== CGLD27 (Protein CONSERVED IN THE GREEN LINEAGE AND DIATOMS 27, chloroplastic) in Arabidopsis thaliana ==

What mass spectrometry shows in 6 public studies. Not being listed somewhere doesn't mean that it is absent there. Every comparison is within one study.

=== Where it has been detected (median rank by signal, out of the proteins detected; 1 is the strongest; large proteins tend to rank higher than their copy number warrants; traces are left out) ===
seedling  no. 3500 of 5800 (1 study)
whole plant  no. 5900 of 10000 (1 study)

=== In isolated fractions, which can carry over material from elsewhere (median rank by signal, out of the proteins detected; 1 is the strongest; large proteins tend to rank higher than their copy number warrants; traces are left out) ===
shoot, thylakoids  no. 620 of 2600 (1 study)

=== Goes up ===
48 h white light vs 0 h (etiolated) — whole seedlings of Arabidopsis thaliana Col-0 grown 3 days in the dark — 3× (n=3)
72 h white light vs 0 h (etiolated) — whole seedlings of Arabidopsis thaliana Col-0 grown 3 days in the dark — 4.9× (n=3)
96 h white light vs 0 h (etiolated) — whole seedlings of Arabidopsis thaliana Col-0 grown 3 days in the dark — 5.4× (n=3)
proUBQ10::sfGFP-MfnG (OMY-producing) vs wild type — shoots of 14-day-old Arabidopsis thaliana seedlings grown on MS Gelzan plates — 2.3× (n=3)

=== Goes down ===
pNHP1 line vs wild type — leaves of 28-day-old Arabidopsis thaliana plants — 1.9× (n=3)
pNHP2 line vs wild type — leaves of 28-day-old Arabidopsis thaliana plants — 1.8× (n=3)